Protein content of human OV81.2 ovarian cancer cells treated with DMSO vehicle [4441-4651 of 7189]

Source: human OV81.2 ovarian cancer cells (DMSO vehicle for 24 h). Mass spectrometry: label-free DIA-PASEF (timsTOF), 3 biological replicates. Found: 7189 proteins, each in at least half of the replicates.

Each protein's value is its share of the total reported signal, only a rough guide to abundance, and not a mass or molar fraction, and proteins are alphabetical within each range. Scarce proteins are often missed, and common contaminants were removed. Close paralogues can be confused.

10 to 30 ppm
  AARS2
  ACBD5
  ACSF3
  AK4
  AK6
  AKAP13
  ANKRD16
  ANO6
  ARHGEF10
  ARL14EP
  ARRDC1
  ATF7
  ATP5MJ
  BBX
  BIRC5
  BMI1
  BRD9
  C1orf50
  C2CD2
  CASP2
  CASP8
  CBR3
  CCDC59
  CDC34
  CDC6
  CDCA2
  CDKN2C
  CEP290
  CHEK2
  CHMP4A
  CHMP7
  CHTF18
  CKAP2
  CLGN
  CLN6
  CNNM3
  CNNM4
  COBLL1
  COQ5
  COX19
  CPPED1
  CPSF4
  CROT
  CTDP1
  CTSZ
  CUL7
  DCK
  DFFB
  DNAAF10
  DNASE2
  DOCK9
  DOLPP1
  DPCD
  DSP
  DUS1L
  DXO
  EIF2AK3
  ELL
  ELOVL5
  ELP6
  EPB41
  ETFDH
  EXD2
  F8A1
  FADS1
  FAIM
  FBXO28
  FKBP15
  FNBP1
  FNBP1L
  FNDC3B
  FZD2
  GGA2
  GIGYF2
  GPD1L
  GSTM3
  GTF2H1
  H1-0
  HACL1
  HAUS1
  HELZ2
  HEMK2
  HIKESHI
  HOMER1
  HPCAL1
  HSPA1L
  KEAP1
  KIF20B
  KIF3B
  KMT2B
  KRAS
  LENG8
  LRRC1
  MAN1A2
  MAP2K6
  MECP2
  MECR
  MMAB
  MMS22L
  MOSPD2
  MRPS10
  MRPS33
  MT2A/MT1G/MT1X
  MTERF4
  MTMR2
  MTX3
  MYO9B
  NAAA
  NCBP2
  NCBP3
  NDC1
  NDUFAF1
  NECAP2
  NEK6
  NFIB
  NFIX
  NGRN
  NHERF2
  NKIRAS2
  NMT2
  NOMO2
  NSD3
  NUP35
  ORMDL1
  PDK1
  PEX1
  PEX14
  PHF23
  PHIP
  PIGO
  PIK3R2
  PIP4K2A
  PLEKHG3
  POLE3
  POLG2
  PPP1R13L
  PPP2CB
  PPP6R1
  PRKACB
  PRKCD
  PRTFDC1
  PTRH1
  PUS3
  RAB24
  RAB5A
  RABGAP1L
  RABGGTA
  RAD18
  RAD51C
  RARS2
  RAVER2
  RB1
  RBM45
  RBM7
  REL
  REXO4
  RHOT1
  RIMOC1
  RMND5A
  RNF169
  RNPC3
  RWDD1
  SAP130
  SCNM1
  SDSL
  SETD1A
  SIN3A
  SKIC2
  SLC20A1
  SLC25A19
  SLC25A46
  SLC35E1
  SMAD2
  SMG1
  SMG5
  SMG6
  SPIN1
  SRCAP
  SRGN
  SUMO3
  SUN1
  SUN2
  SUPT4H1
  TAPBP
  TBC1D24
  TBC1D9B
  TFE3
  THYN1
  TIPIN
  TMEM131
  TMEM201
  TMEM223
  TRIM27
  TTI2
  UBASH3B
  UBE2J2
  UBR2
  UBXN6
  UIMC1
  USP19
  USP32
  VMA22
  VPS28
  VTI1B
  WAC
  WASH3P/WASH2P
  WDR59
  XPR1
  XXYLT1
  ZFP62
  ZGPAT